Rattus norvegicus Ppat (Amidophosphoribosyltransferase)

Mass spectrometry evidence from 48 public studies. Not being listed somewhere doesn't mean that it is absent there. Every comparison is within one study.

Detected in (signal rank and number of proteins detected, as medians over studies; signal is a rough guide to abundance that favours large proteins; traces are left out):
- heart primordium  #350 of 7200 (1 study)
- primitive heart tube  #430 of 7100 (1 study)
- astrocytes  #870 of 3700 (1 study)
- INS-1 cells  #1100 of 5000 (1 study)
- INS-1E cells  #1300 of 6300 (2 studies, 1100 to 1400)
- thymus  #1100 of 3800 (1 study)
- INS-1 832/13 cells  #1200 of 3200 (1 study)
- left ventricle  #1600 of 5400 (1 study)
- right ventricle  #1600 of 5300 (1 study)
- heart left ventricle  #1300 of 3300 (3 studies, 360 to 2100)
- Sertoli cells  #1600 of 4400 (1 study)
- kidney  #1800 of 5100 (4 studies, 1600 to 2500)
- heart ventricle  #1200 of 2100 (1 study)
- spleen  #1400 of 2600 (1 study)
- left atrium  #2000 of 5600 (1 study)
- right atrium  #2100 of 5700 (1 study)
- liver  #1700 of 3700 (6 studies, 1400 to 2200)
- skeletal muscle  #1200 of 1700 (1 study)
- cardiomyocytes  #2100 of 5500 (1 study)
- heart  #1900 of 4300 (8 studies, middle half 1300 to 2200)
- RCS cells  #1900 of 3400 (1 study)
- spinal cord  #2500 of 5500 (4 studies, 1900 to 3500)
- NR8383 cells  #2800 of 6000 (1 study)
- testis  #2000 of 2900 (1 study)
- submandibular gland  #2600 of 4700 (1 study)
- frontal cortex  #3200 of 6700 (1 study)
- spermatocytes  #2600 of 4300 (1 study)
- trigeminal ganglion  #3000 of 4800 (1 study)
- hippocampus  #3600 of 6800 (4 studies, 2500 to 3800)
- spermatids  #2900 of 4200 (1 study)
- nucleus accumbens  #3000 of 4600 (1 study)
- neurointermediate lobe of pituitary  #3900 of 7400 (2 studies, 3200 to 4500)
- kidney tubules  #3700 of 5900 (1 study)
- bone marrow mesenchymal stromal cells  #4400 of 7300 (1 study)

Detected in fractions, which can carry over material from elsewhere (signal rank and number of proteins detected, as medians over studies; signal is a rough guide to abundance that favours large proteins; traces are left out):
- INS-1E cells, cytoplasm  #520 of 6800 (1 study)

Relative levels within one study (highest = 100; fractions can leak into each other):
- tumor cell spheroids 100, microvascular fragment spheroids 28
- fractions of INS-1E cells: cytoplasm 100, whole 30, membranes 2, nucleus 1

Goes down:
- angiotumoroids of primary rat breast tumor cells co-cultured with adipose-derived microvascular fragments in low-attachment culture vs spheroids of primary rat breast tumor cells grown in low-attachment culture; angiotumoroid (tumor cells plus microvascular fragments) vs tumor cell spheroid: quantified only in Tumor spheroid (n=4)
- angiotumoroids of primary rat breast tumor cells co-cultured with adipose-derived microvascular fragments in low-attachment culture vs spheroids of rat adipose-derived microvascular fragments grown in low-attachment culture; angiotumoroid (tumor cells plus microvascular fragments) vs microvascular fragment spheroid: quantified only in MVF spheroid (n=4)
- neonatal rat ventricular myocytes in culture; Tbx18 transduction vs GFP transduction: 1.3-fold (n=5)
- rat RCS chondrosarcoma cells; Torin1 vs untreated, Fam134a knockout: 1.6-fold (n=4)

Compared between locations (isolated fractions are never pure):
- femoral bone tissue of rats; defect callus with scaffold vs contralateral bone, diabetic rats, 21 days: 1.4-fold lower (n=4)
- Rattus norvegicus INS-1E cells; cytoplasm vs total lysate: 2.4-fold higher (n=3)
- Rattus norvegicus INS-1E cells; membrane fraction vs total lysate: 20-fold lower (n=3)
- Rattus norvegicus INS-1E cells; nucleus vs total lysate: 26-fold lower (n=3)
- heart tissue of rats; right atrium vs right ventricle: 1.7-fold lower (n=3)